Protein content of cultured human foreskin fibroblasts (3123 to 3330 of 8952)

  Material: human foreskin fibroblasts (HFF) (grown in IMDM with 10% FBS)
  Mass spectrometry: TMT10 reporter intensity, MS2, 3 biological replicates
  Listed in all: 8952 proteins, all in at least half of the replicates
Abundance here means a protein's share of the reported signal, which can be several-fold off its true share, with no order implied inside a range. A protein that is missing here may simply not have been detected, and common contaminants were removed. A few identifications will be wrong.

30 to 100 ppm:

| gene | protein |
| --- | --- |
| AAMDC | Mth938 domain-containing protein |
| AARS2 | Alanine--tRNA ligase, mitochondrial |
| ABCB7 | Iron-sulfur clusters transporter ABCB7, mitochondrial |
| ABHD16A | Phosphatidylserine lipase ABHD16A |
| ABI2 | Abl interactor 2 |
| ACBD5 | Acyl-CoA-binding domain-containing protein 5 |
| ADIRF | Adipogenesis regulatory factor |
| AEBP1 | Adipocyte enhancer-binding protein 1 |
| AKAP1 | A-kinase anchor protein 1, mitochondrial |
| ANP32A | Acidic leucine-rich nuclear phosphoprotein 32 family member A |
| APLP2 | Amyloid beta precursor like protein 2 |
| ARMCX2 | Armadillo repeat-containing X-linked protein 2 |
| ATAD1 | Outer mitochondrial transmembrane helix translocase |
| ATG2B | Autophagy-related protein 2 homolog B |
| ATL1 | Atlastin-1 |
| ATL2 | Atlastin-2 |
| AXL | Tyrosine-protein kinase receptor UFO |
| BAIAP2L1 | BAR/IMD domain-containing adapter protein 2-like 1 |
| BDH2 | Dehydrogenase/reductase SDR family member 6 |
| BEND3 | BEN domain-containing protein 3 |
| BLVRB | Flavin reductase (NADPH) |
| CBFB | Core-binding factor subunit beta |
| CCZ1/CCZ1B | Vacuolar fusion protein CCZ1 homolog |
| CDCA8 | Borealin |
| CDK13 | Cyclin-dependent kinase 13 |
| CDK9 | Cyclin-dependent kinase 9 |
| CEP97 | Centrosomal protein of 97 kDa |
| CHMP1B | Charged multivesicular body protein 1b |
| CHTF18 | Chromosome transmission fidelity protein 18 homolog |
| CNOT10 | CCR4-NOT transcription complex subunit 10 |
| CNOT2 | CCR4-NOT transcription complex subunit 2 |
| COASY | Bifunctional coenzyme A synthase |
| COMMD2 | COMM domain-containing protein 2 |
| COMMD9 | COMM domain-containing protein 9 |
| COQ5 | 2-methoxy-6-polyprenyl-1,4-benzoquinol methylase, mitochondrial |
| COX5A | Cytochrome c oxidase subunit 5A, mitochondrial |
| COX5B | Cytochrome c oxidase subunit 5B, mitochondrial |
| CPNE1 | Copine-1 |
| CRABP2 | Cellular retinoic acid-binding protein 2 |
| CRYBG1 | Beta/gamma crystallin domain-containing protein 1 |
| CTNNA2 | Catenin alpha-2 |
| CTNNBL1 | Beta-catenin-like protein 1 |
| CUL7 | Cullin-7 |
| CUTA | Protein CutA |
| DBR1 | Lariat debranching enzyme |
| DDX41 | Probable ATP-dependent RNA helicase DDX41 |
| DENR | Density-regulated protein |
| DHPS | Deoxyhypusine synthase |
| DHX34 | Probable ATP-dependent RNA helicase DHX34 |
| DKK1 | Dickkopf-related protein 1 |
| DNM1 | Dynamin-1 |
| DSC2 | Desmocollin-2 |
| DYRK1A | Dual specificity tyrosine-phosphorylation-regulated kinase 1A |
| ECI1 | Enoyl-CoA delta isomerase 1, mitochondrial |
| EEF2K | Eukaryotic elongation factor 2 kinase |
| EEFSEC | Selenocysteine-specific elongation factor |
| EIF1/EIF1B | Eukaryotic translation initiation factor 1 |
| EIF6 | Eukaryotic translation initiation factor 6 |
| ELMOD2 | ELMO domain-containing protein 2 |
| ELP3 | Elongator complex protein 3 |
| EMC8 | ER membrane protein complex subunit 8 |
| ENPP1 | Ectonucleotide pyrophosphatase/phosphodiesterase family member 1 |
| EXOSC9 | Exosome complex component RRP45 |
| FAHD1 | Oxaloacetate tautomerase FAHD1, mitochondrial |
| FAM98B | Protein FAM98B |
| FBXO30 | F-box only protein 30 |
| FKBP2 | Peptidyl-prolyl cis-trans isomerase FKBP2 |
| FN3KRP | Ketosamine-3-kinase |
| GABPA | GA-binding protein alpha chain |
| GALK1 | Galactokinase |
| GAR1 | H/ACA ribonucleoprotein complex subunit 1 |
| GLTP | Glycolipid transfer protein |
| GOLM2 | Protein GOLM2 |
| GPNMB | Transmembrane glycoprotein NMB |
| GUK1 | Guanylate kinase |
| H1-0 | Histone H1.0 |
| HAGH | Hydroxyacylglutathione hydrolase, mitochondrial |
| HAUS3 | HAUS augmin-like complex subunit 3 |
| HDAC6 | Protein deacetylase HDAC6 |
| HEATR3 | HEAT repeat-containing protein 3 |
| HLTF | Helicase-like transcription factor |
| HPCAL1/HPCA | Hippocalcin-like protein 1 |
| HSD17B11 | Estradiol 17-beta-dehydrogenase 11 |
| HSPA4L | Heat shock 70 kDa protein 4L |
| HTATIP2 | Protein HTATIP2 |
| IFIT3 | Interferon-induced protein with tetratricopeptide repeats 3 |
| IKBKB | Inhibitor of nuclear factor kappa-B kinase subunit beta |
| IMP4 | U3 small nucleolar ribonucleoprotein protein IMP4 |
| INPP5B | Type II inositol 1,4,5-trisphosphate 5-phosphatase |
| INTS9 | Integrator complex subunit 9 |
| ISCU | Iron-sulfur cluster assembly enzyme ISCU |
| JAM3 | Junctional adhesion molecule C |
| KDM5B | Lysine-specific demethylase 5B |
| KIF22 | Kinesin-like protein KIF22 |
| KLC4 | Kinesin light chain 4 |
| LACTB2 | Endoribonuclease LACTB2 |
| LMOD1 | Leiomodin-1 |
| LRRC57 | Leucine-rich repeat-containing protein 57 |
| LRRN1 | Leucine-rich repeat neuronal protein 1 |
| MAD2L1 | Mitotic spindle assembly checkpoint protein MAD2A |
| MARCKSL1 | MARCKS-related protein |
| MED14 | Mediator of RNA polymerase II transcription subunit 14 |
| MEMO1 | Protein MEMO1 |
| METTL3 | N(6)-adenosine-methyltransferase catalytic subunit METTL3 |
| MFAP1 | Microfibrillar-associated protein 1 |
| MIEN1 | Migration and invasion enhancer 1 |
| MINPP1 | Multiple inositol polyphosphate phosphatase 1 |
| MIOS | GATOR2 complex protein MIOS |
| MIX23 | Protein MIX23 |
| MKRN2 | E3 ubiquitin-protein ligase makorin-2 |
| MRPL19 | Large ribosomal subunit protein bL19m |
| MRPL45 | Large ribosomal subunit protein mL45 |
| MRPS27 | Small ribosomal subunit protein mS27 |
| MRPS31 | Small ribosomal subunit protein mS31 |
| MRTO4 | mRNA turnover protein 4 homolog |
| NAA16 | N-alpha-acetyltransferase 16, NatA auxiliary subunit |
| NARS2 | Asparaginyl-tRNA synthetase |
| NAV2 | Neuron navigator 2 |
| NDUFA2 | NADH dehydrogenase [ubiquinone] 1 alpha subcomplex subunit 2 |
| NDUFB6 | NADH dehydrogenase [ubiquinone] 1 beta subcomplex subunit 6 |
| NDUFS7 | NADH dehydrogenase [ubiquinone] iron-sulfur protein 7, mitochondrial |
| NIF3L1 | NIF3-like protein 1 |
| NLE1 | Notchless protein homolog 1 |
| NOL9 | Polynucleotide 5'-hydroxyl-kinase NOL9 |
| ODR4 | Protein odr-4 homolog |
| OGFOD1 | Prolyl 3-hydroxylase OGFOD1 |
| OPLAH | 5-oxoprolinase |
| ORC5 | Origin recognition complex subunit 5 |
| OS9 | Protein OS-9 |
| OSBPL11 | Oxysterol-binding protein-related protein 11 |
| OSBPL1A | Oxysterol-binding protein-related protein 1 |
| PAAF1 | Proteasomal ATPase-associated factor 1 |
| PAF1 | RNA polymerase II-associated factor 1 homolog |
| PAM | Peptidyl-glycine alpha-amidating monooxygenase |
| PCCB | Propionyl-CoA carboxylase beta chain, mitochondrial |
| PCID2 | PCI domain-containing protein 2 |
| PGAM5 | Serine/threonine-protein phosphatase PGAM5, mitochondrial |
| PGRMC2 | Membrane-associated progesterone receptor component 2 |
| PHF6 | PHD finger protein 6 |
| PIN1 | Peptidyl-prolyl cis-trans isomerase NIMA-interacting 1 |
| PNKP | Bifunctional polynucleotide phosphatase/kinase |
| PON2 | Serum paraoxonase/arylesterase 2 |
| PRTG | Protogenin |
| PSMB6 | Proteasome subunit beta type-6 |
| PSME3IP1 | PSME3-interacting protein |
| PURB | Transcriptional regulator protein Pur-beta |
| PUS1 | Pseudouridylate synthase 1 homolog |
| PYM1 | Partner of Y14 and mago |
| RAB12 | Ras-related protein Rab-12 |
| RAB31 | Ras-related protein Rab-31 |
| RAB4A | Ras-related protein Rab-4A |
| RAP2B | Ras-related protein Rap-2b |
| RBBP9 | Serine hydrolase RBBP9 |
| RBFOX2 | RNA binding protein fox-1 homolog 2 |
| RBM5 | RNA-binding protein 5 |
| RECQL5 | ATP-dependent DNA helicase Q5 |
| RFX1 | MHC class II regulatory factor RFX1 |
| RHOG | Rho-related GTP-binding protein RhoG |
| RNF31 | E3 ubiquitin-protein ligase RNF31 |
| RRP7A | Ribosomal RNA-processing protein 7 homolog A |
| RRP9 | U3 small nucleolar RNA-interacting protein 2 |
| RUFY3 | Protein RUFY3 |
| SALL2 | Sal-like protein 2 |
| SCAF8 | SR-related and CTD-associated factor 8 |
| SEPTIN8 | Septin-8 |
| SGTB | Small glutamine-rich tetratricopeptide repeat-containing protein beta |
| SH3D19 | SH3 domain-containing protein 19 |
| SLC16A1 | Monocarboxylate transporter 1 |
| SLC2A1 | Solute carrier family 2, facilitated glucose transporter member 1 |
| SLC2A3/SLC2A14 | Solute carrier family 2, facilitated glucose transporter member 3 |
| SLC7A1 | High affinity cationic amino acid transporter 1 |
| SLC9A1 | Sodium/hydrogen exchanger 1 |
| SQSTM1 | Sequestosome-1 |
| SSBP1 | Single-stranded DNA-binding protein, mitochondrial |
| STAG1 | Cohesin subunit SA-1 |
| SUN1 | SUN domain-containing protein 1 |
| TAF7 | Transcription initiation factor TFIID subunit 7 |
| TBCK | TBC domain-containing protein kinase-like protein |
| TCEAL4 | Transcription elongation factor A protein-like 4 |
| TCF25 | Ribosome quality control complex subunit TCF25 |
| TFE3 | Transcription factor E3 |
| THOC7 | THO complex subunit 7 |
| TMEM33 | Transmembrane protein 33 |
| TOR1B | Torsin-1B |
| TPP1 | Tripeptidyl-peptidase 1 |
| TRAPPC11 | Trafficking protein particle complex subunit 11 |
| TRAPPC4 | Trafficking protein particle complex subunit 4 |
| TRIP13 | Pachytene checkpoint protein 2 homolog |
| TRUB1 | Pseudouridylate synthase TRUB1 |
| UBE2D3 | Ubiquitin-conjugating enzyme E2 D3 |
| UBE2J1 | Ubiquitin-conjugating enzyme E2 J1 |
| UBE2S | Ubiquitin-conjugating enzyme E2 S |
| UBQLN4 | Ubiquilin-4 |
| USP32 | Ubiquitin carboxyl-terminal hydrolase 32 |
| UTP18 | U3 small nucleolar RNA-associated protein 18 homolog |
| VPS13A | Intermembrane lipid transfer protein VPS13A |
| VPS35L | VPS35 endosomal protein-sorting factor-like |
| VRK2 | Serine/threonine-protein kinase VRK2 |
| VTI1B | Vesicle transport through interaction with t-SNAREs homolog 1B |
| WAC | WW domain-containing adapter protein with coiled-coil |
| WASF2 | Actin-binding protein WASF2 |
| WASL | Actin nucleation-promoting factor WASL |
| WDR26 | WD repeat-containing protein 26 |
| WIPI2 | WD repeat domain phosphoinositide-interacting protein 2 |
| WTAP | Pre-mRNA-splicing regulator WTAP |
| XRCC1 | DNA repair protein XRCC1 |
| ZBED4 | Zinc finger BED domain-containing protein 4 |
| ZNF217 | Zinc finger protein 217 |